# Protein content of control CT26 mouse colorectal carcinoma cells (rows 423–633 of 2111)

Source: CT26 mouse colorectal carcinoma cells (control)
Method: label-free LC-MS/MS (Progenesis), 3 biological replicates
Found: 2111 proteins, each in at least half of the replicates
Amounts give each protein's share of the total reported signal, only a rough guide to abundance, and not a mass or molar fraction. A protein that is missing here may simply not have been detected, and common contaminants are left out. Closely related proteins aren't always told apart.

Rpl36 – Large ribosomal subunit protein eL36 [P47964]: 0.036%
Nudc – Nuclear migration protein nudC [O35685]: 0.036%
Etf1 – Eukaryotic peptide chain release factor subunit 1 [Q8BWY3]: 0.036%
Eif5 – Eukaryotic translation initiation factor 5 [P59325]: 0.036%
Ssrp1 – FACT complex subunit SSRP1 [Q08943]: 0.036%
Slc1a5 – Neutral amino acid transporter B(0) [P51912]: 0.035%
Ptges3 – Prostaglandin E synthase 3 [Q9R0Q7]: 0.035%
Sumo2/Sumo3 – Small ubiquitin-related modifier 2 [P61957]: 0.035%
Nono – Non-POU domain-containing octamer-binding protein [Q99K48]: 0.035%
Rpl35a – Large ribosomal subunit protein eL33 [O55142]: 0.035%
Tpp2 – Tripeptidyl-peptidase 2 [Q64514]: 0.035%
Psmc5 – 26S proteasome regulatory subunit 8 [P62196]: 0.035%
Rbbp7 – Histone-binding protein RBBP7 [Q60973]: 0.035%
Srsf7 – Serine/arginine-rich splicing factor 7 [Q8BL97]: 0.034%
Eif3e – Eukaryotic translation initiation factor 3 subunit E [P60229]: 0.034%
Eif3g – Eukaryotic translation initiation factor 3 subunit G [Q9Z1D1]: 0.034%
Psmc2 – 26S proteasome regulatory subunit 7 [P46471]: 0.034%
Psma1 – Proteasome subunit alpha type-1 [Q9R1P4]: 0.034%
Ctps1 – CTP synthase 1 [P70698]: 0.034%
Ddx6 – Probable ATP-dependent RNA helicase DDX6 [P54823]: 0.034%
Nme1 – Nucleoside diphosphate kinase A [P15532]: 0.033%
Eif3i – Eukaryotic translation initiation factor 3 subunit I [Q9QZD9]: 0.033%
Tfrc – Transferrin receptor protein 1 [Q62351]: 0.033%
H1-3 – Histone H1.3 [P43277]: 0.033%
Cyb5b – Cytochrome b5 type B [Q9CQX2]: 0.033%
Psmd5 – 26S proteasome non-ATPase regulatory subunit 5 [Q8BJY1]: 0.033%
Dnaja1 – DnaJ homolog subfamily A member 1 [P63037]: 0.033%
Idh3a – Isocitrate dehydrogenase [NAD] subunit alpha, mitochondrial [Q9D6R2]: 0.033%
Cdc37 – Hsp90 co-chaperone Cdc37 [Q61081]: 0.033%
Uqcrc1 – Cytochrome b-c1 complex subunit 1, mitochondrial [Q9CZ13]: 0.032%
Fus – RNA-binding protein FUS [P56959]: 0.032%
Anp32b – Acidic leucine-rich nuclear phosphoprotein 32 family member B [Q9EST5]: 0.032%
Rangap1 – Ran GTPase-activating protein 1 [P46061]: 0.032%
Dld – Dihydrolipoyl dehydrogenase, mitochondrial [O08749]: 0.032%
Psmb5 – Proteasome subunit beta type-5 [O55234]: 0.032%
Pabpc4 – Polyadenylate-binding protein [A3KFU5]: 0.032%
Tpr – Nucleoprotein TPR [F6ZDS4]: 0.032%
Dpysl2 – Dihydropyrimidinase-related protein 2 [O08553]: 0.032%
Rpl22l1 – Ribosomal protein eL22-like 1 [Q9D7S7]: 0.032%
Nsun2 – RNA cytosine C(5)-methyltransferase NSUN2 [Q1HFZ0]: 0.032%
Rps27 – Small ribosomal subunit protein eS27 [Q6ZWU9]: 0.032%
Ddx39a – ATP-dependent RNA helicase DDX39A [Q8VDW0]: 0.032%
Vat1 – Synaptic vesicle membrane protein VAT-1 homolog [Q62465]: 0.032%
Crmp1/Dpysl3 – Dihydropyrimidinase-related protein 1 [P97427]: 0.032%
Etfa – Electron transfer flavoprotein subunit alpha, mitochondrial [Q99LC5]: 0.032%
Psmb2 – Proteasome subunit beta type-2 [Q9R1P3]: 0.031%
Rdx/Msn – Radixin [P26043]: 0.031%
S100a4 – Protein S100-A4 [P07091]: 0.031%
Septin7 – Septin-7 [O55131]: 0.031%
Psmd11 – 26S proteasome non-ATPase regulatory subunit 11 [Q8BG32]: 0.031%
Eif3h – Eukaryotic translation initiation factor 3 subunit H [Q91WK2]: 0.031%
Nsfl1c – NSFL1 cofactor p47 [Q9CZ44]: 0.03%
Actbl2 – Beta-actin-like protein 2 [Q8BFZ3]: 0.03%
Capns1/Capns2 – Calpain small subunit 1 [O88456]: 0.03%
Nasp – Nuclear autoantigenic sperm protein [Q99MD9]: 0.03%
Pgls – 6-phosphogluconolactonase [Q9CQ60]: 0.03%
Dkc1 – H/ACA ribonucleoprotein complex subunit DKC1 [Q9ESX5]: 0.03%
Dek – Protein DEK [Q7TNV0]: 0.03%
Slfn9/Slfn8 – Schlafen family member 9 [B1ARD6]: 0.03%
Api5 – Apoptosis inhibitor 5 [O35841]: 0.03%
Ubap2l – Ubiquitin-associated protein 2-like [Q80X50]: 0.03%
Tufm – Elongation factor Tu, mitochondrial [Q8BFR5]: 0.029%
Capza1 – F-actin-capping protein subunit alpha-1 [P47753]: 0.029%
Myo1c – Unconventional myosin-Ic [Q9WTI7]: 0.029%
Pdhb – Pyruvate dehydrogenase E1 component subunit beta, mitochondrial [Q9D051]: 0.029%
Rps28 – Small ribosomal subunit protein eS28 [P62858]: 0.029%
Blvrb – Flavin reductase (NADPH) [Q923D2]: 0.029%
Psmc1 – 26S proteasome regulatory subunit 4 [P62192]: 0.029%
Dlst – Dihydrolipoyllysine-residue succinyltransferase component of 2-oxoglutarate dehydrogenase complex, mitochondrial [Q9D2G2]: 0.029%
Hadha – Trifunctional enzyme subunit alpha, mitochondrial [Q8BMS1]: 0.029%
Bzw1 – eIF5-mimic protein 2 [Q9CQC6]: 0.029%
Psmb6 – Proteasome subunit beta type-6 [Q60692]: 0.029%
Lbr – Delta(14)-sterol reductase LBR [Q3U9G9]: 0.029%
Map4 – Microtubule-associated protein 4 [P27546]: 0.029%
Dnaja2 – DnaJ homolog subfamily A member 2 [Q9QYJ0]: 0.029%
Sdha – Succinate dehydrogenase [ubiquinone] flavoprotein subunit, mitochondrial [Q8K2B3]: 0.028%
Puf60 – Poly(U)-binding-splicing factor PUF60 [Q3UEB3]: 0.028%
Npm3 – Nucleoplasmin-3 [Q9CPP0]: 0.028%
Tubb6 – Tubulin beta-6 chain [Q922F4]: 0.028%
Mat2a/Mat1a – S-adenosylmethionine synthase isoform type-2 [Q3THS6]: 0.027%
Farsb – Phenylalanine--tRNA ligase beta subunit [Q9WUA2]: 0.027%
Gspt1/Gspt2 – Eukaryotic peptide chain release factor GTP-binding subunit ERF3A [Q8R050]: 0.027%
Tomm22 – Mitochondrial import receptor subunit TOM22 homolog [Q9CPQ3]: 0.027%
Usp5 – Ubiquitin carboxyl-terminal hydrolase 5 [P56399]: 0.027%
Eif4e – Eukaryotic translation initiation factor 4E [P63073]: 0.027%
Cryz – Quinone oxidoreductase [P47199]: 0.027%
Rab2a/Rab2b – Ras-related protein Rab-2A [P53994]: 0.027%
Rab14 – Ras-related protein Rab-14 [Q91V41]: 0.027%
Psmd7 – 26S proteasome non-ATPase regulatory subunit 7 [P26516]: 0.027%
Dstn – Destrin [Q9R0P5]: 0.027%
Uap1l1/Inppl1 – UDP-N-acetylhexosamine pyrophosphorylase-like protein 1 [Q3TW96]: 0.027%
Gnai2/Gnai1 – Guanine nucleotide-binding protein G(i) subunit alpha-2 [P08752]: 0.027%
Psme1 – Proteasome activator complex subunit 1 [P97371]: 0.027%
Akr1a1/Akr1e2 – Aldo-keto reductase family 1 member A1 [Q9JII6]: 0.027%
Etfb – Electron transfer flavoprotein subunit beta [Q9DCW4]: 0.027%
Nedd4 – E3 ubiquitin-protein ligase NEDD4 [P46935]: 0.027%
Txn – Thioredoxin [P10639]: 0.027%
Snrpd1 – Small nuclear ribonucleoprotein Sm D1 [P62315]: 0.027%
Myl12b/Myl9 – Myosin regulatory light chain 12B [Q3THE2]: 0.027%
Hprt1 – Hypoxanthine-guanine phosphoribosyltransferase [P00493]: 0.026%
Pls3/Pls1/Lcp1 – Plastin-3 [Q99K51]: 0.026%
Gnb2/Gnb4/Gnb3 – Guanine nucleotide-binding protein G(I)/G(S)/G(T) subunit beta-2 [P62880]: 0.026%
Sec31a – Protein transport protein Sec31A [Q3UPL0]: 0.026%
Ube2l3/Zc3h6 – Ubiquitin-conjugating enzyme E2 L3 [P68037]: 0.026%
Atp2a2 – Sarcoplasmic/endoplasmic reticulum calcium ATPase 2 [O55143]: 0.026%
S100a11 – Protein S100-A11 [P50543]: 0.026%
Macroh2a1/Macroh2a2 – Core histone macro-H2A.1 [Q9QZQ8]: 0.026%
Plpbp – Pyridoxal phosphate homeostasis protein [Q9Z2Y8]: 0.026%
Niban2 – Protein Niban 2 [Q8R1F1]: 0.026%
Gsn – Gelsolin [P13020]: 0.026%
Csde1 – Cold shock domain-containing protein E1 [Q91W50]: 0.026%
Uba2 – SUMO-activating enzyme subunit 2 [Q9Z1F9]: 0.025%
Smarca5/Smarca1 – SWI/SNF-related matrix-associated actin-dependent regulator of chromatin subfamily A member 5 [Q91ZW3]: 0.025%
Otub1 – Ubiquitin thioesterase OTUB1 [Q7TQI3]: 0.025%
Xpo1 – Exportin-1 [Q6P5F9]: 0.025%
Psmd12/B3glct/Ppfia2 – 26S proteasome non-ATPase regulatory subunit 12 [Q9D8W5]: 0.025%
Rcc1 – Regulator of chromosome condensation [Q8VE37]: 0.025%
Rbm14 – RNA-binding protein 14 [Q8C2Q3]: 0.025%
Stmn1/Stmn2 – Stathmin [P54227]: 0.025%
Psma4 – Proteasome subunit alpha type-4 [Q9R1P0]: 0.025%
Gpd1l – Glycerol-3-phosphate dehydrogenase 1-like protein [Q3ULJ0]: 0.025%
Ube2m – NEDD8-conjugating enzyme Ubc12 [P61082]: 0.025%
Fdps – Farnesyl pyrophosphate synthase [Q920E5]: 0.025%
Psmd13 – 26S proteasome non-ATPase regulatory subunit 13 [Q9WVJ2]: 0.025%
Pum3 – Pumilio homolog 3 [Q8BKS9]: 0.025%
Bub3 – Mitotic checkpoint protein BUB3 [Q9WVA3]: 0.025%
Hars1 – Histidine--tRNA ligase, cytoplasmic [Q61035]: 0.024%
Fh – Fumarate hydratase, mitochondrial [P97807]: 0.024%
Ube2k – Ubiquitin-conjugating enzyme E2 K [P61087]: 0.024%
Acadm – Medium-chain specific acyl-CoA dehydrogenase, mitochondrial [P45952]: 0.024%
Snu13 – NHP2-like protein 1 [Q9D0T1]: 0.024%
Idh2/Sec31b – Isocitrate dehydrogenase [NADP], mitochondrial [P54071]: 0.024%
Eif3k – Eukaryotic translation initiation factor 3 subunit K [Q9DBZ5]: 0.024%
Lmnb1 – Lamin-B1 [P14733]: 0.024%
Eif1/Eif1b – Eukaryotic translation initiation factor 1 [P48024]: 0.024%
Ddx18 – ATP-dependent RNA helicase DDX18 [Q8K363]: 0.024%
Fv4 – Retrovirus-related Env polyprotein from Fv-4 locus [P11370]: 0.024%
Abcf2 – ATP-binding cassette sub-family F member 2 [Q99LE6]: 0.024%
Ak2 – Adenylate kinase 2, mitochondrial [Q9WTP6]: 0.024%
Capza2 – F-actin-capping protein subunit alpha-2 [P47754]: 0.024%
Ahsa1 – Activator of 90 kDa heat shock protein ATPase homolog 1 [Q8BK64]: 0.024%
Rps21 – Small ribosomal subunit protein eS21 [Q9CQR2]: 0.023%
Qars – Protein Qars [D3Z158]: 0.023%
Nras/Kras – GTPase NRas [P08556]: 0.023%
Sf3b1 – Splicing factor 3B subunit 1 [Q99NB9]: 0.023%
Prdx5 – Peroxiredoxin-5, mitochondrial [P99029]: 0.023%
Wars1 – Tryptophan--tRNA ligase, cytoplasmic [P32921]: 0.023%
Dpp3 – Dipeptidyl peptidase 3 [Q99KK7]: 0.023%
Pdlim5 – PDZ and LIM domain protein 5 [Q8CI51]: 0.023%
Oat – Ornithine aminotransferase, mitochondrial [P29758]: 0.023%
Cnn3 – Calponin-3 [Q9DAW9]: 0.023%
Lta4h – Leukotriene A-4 hydrolase [P24527]: 0.023%
Cad – Multifunctional protein CAD [B2RQC6]: 0.023%
Sae1 – SUMO-activating enzyme subunit 1 [Q9R1T2]: 0.023%
Acly – ATP-citrate synthase [Q91V92]: 0.023%
Tuba1c/Tuba8 – Tubulin alpha-1C chain [P68373]: 0.023%
Supt16h – FACT complex subunit SPT16 [Q920B9]: 0.023%
Cnbp – CCHC-type zinc finger nucleic acid binding protein [P53996]: 0.022%
Adss2 – Adenylosuccinate synthetase isozyme 2 [P46664]: 0.022%
Alyref/Alyref2 – THO complex subunit 4 [O08583]: 0.022%
Ppp2cb/Ppp2ca – Serine/threonine-protein phosphatase 2A catalytic subunit beta isoform [P62715]: 0.022%
Smc2 – Structural maintenance of chromosomes protein 2 [Q8CG48]: 0.022%
Aimp2 – Aminoacyl tRNA synthase complex-interacting multifunctional protein 2 [Q8R010]: 0.022%
Adh5 – Alcohol dehydrogenase class-3 [P28474]: 0.022%
Lyar – Cell growth-regulating nucleolar protein [Q08288]: 0.022%
Rps29 – Small ribosomal subunit protein uS14 [P62274]: 0.022%
Vps35 – Vacuolar protein sorting-associated protein 35 [Q9EQH3]: 0.022%
Atp5pb – ATP synthase peripheral stalk subunit b, mitochondrial [Q9CQQ7]: 0.022%
Calu – Calumenin [O35887]: 0.022%
Cops4 – COP9 signalosome complex subunit 4 [O88544]: 0.022%
Numa1 – Nuclear mitotic apparatus protein 1 [E9Q7G0]: 0.022%
Psmd1 – 26S proteasome non-ATPase regulatory subunit 1 [Q3TXS7]: 0.022%
Sugt1 – Protein SGT1 homolog [Q9CX34]: 0.022%
Hnrnpr – Heterogeneous nuclear ribonucleoprotein R [Q8VHM5]: 0.022%
Psme2 – Proteasome activator complex subunit 2 [P97372]: 0.022%
Magoh/Magohb – Protein mago nashi homolog [P61327]: 0.022%
Lrp1/Lrp1b – Prolow-density lipoprotein receptor-related protein 1 [Q91ZX7]: 0.021%
Actg1 – Actin, cytoplasmic 2 [P63260]: 0.021%
Kif5b/Kif5c/Kif5a – Kinesin-1 heavy chain [Q61768]: 0.021%
Ube2c – Ubiquitin-conjugating enzyme E2 C [Q9D1C1]: 0.021%
Rbm39 – RNA-binding protein 39 [Q8VH51]: 0.021%
Actr2 – Actin-related protein 2 [P61161]: 0.021%
Parp1 – Poly [ADP-ribose] polymerase 1 [P11103]: 0.021%
Srsf2 – Serine/arginine-rich splicing factor 2 [Q62093]: 0.021%
Atxn10/Tas1r3 – Ataxin-10 [P28658]: 0.021%
Sf1 – Splicing factor 1 [Q64213]: 0.021%
Xpo5 – Exportin-5 [Q924C1]: 0.021%
Ttn/Naa15/Naa16 – Titin [A2ASS6]: 0.021%
Eif2s2 – Eukaryotic translation initiation factor 2 subunit 2 [Q99L45]: 0.02%
Khdrbs1/Khdrbs2 – KH domain-containing, RNA-binding, signal transduction-associated protein 1 [Q60749]: 0.02%
Rap1a/Rap1b – Ras-related protein Rap-1A [P62835]: 0.02%
Cavin2 – Caveolae-associated protein 2 [Q63918]: 0.02%
Snrpa1 – U2 small nuclear ribonucleoprotein A' [P57784]: 0.02%
Mtpn – Myotrophin [P62774]: 0.02%
Copg1 – Coatomer subunit gamma-1 [Q9QZE5]: 0.02%
Ndufa4 – Cytochrome c oxidase subunit NDUFA4 [Q62425]: 0.02%
Rplp2 – Large ribosomal subunit protein P2 [P99027]: 0.02%
Ptma – Prothymosin alpha [P26350]: 0.02%
Lig1 – DNA ligase 1 [P37913]: 0.02%
Pycr2/Pycr1 – Pyrroline-5-carboxylate reductase 2 [Q922Q4]: 0.02%
Rps27l – Small ribosomal subunit protein eS27-like [Q6ZWY3]: 0.02%
Psmb3 – Proteasome subunit beta type-3 [Q9R1P1]: 0.02%
Srrt – Serrate RNA effector molecule homolog [Q99MR6]: 0.02%
Xpnpep1/Ice1 – Xaa-Pro aminopeptidase 1 [Q6P1B1]: 0.02%
Hsd17b10 – 3-hydroxyacyl-CoA dehydrogenase type-2 [O08756]: 0.02%
Cav1/Cav3 – Caveolin-1 [P49817]: 0.02%
Tcea1/Tcea2 – Transcription elongation factor A protein 1 [P10711]: 0.02%
Psma3 – Proteasome subunit alpha type-3 [O70435]: 0.019%
Aacs – Acetoacetyl-CoA synthetase [Q9D2R0]: 0.019%
Rrbp1 – Ribosome-binding protein 1 [Q99PL5]: 0.019%
Myg1 – MYG1 exonuclease [Q9JK81]: 0.019%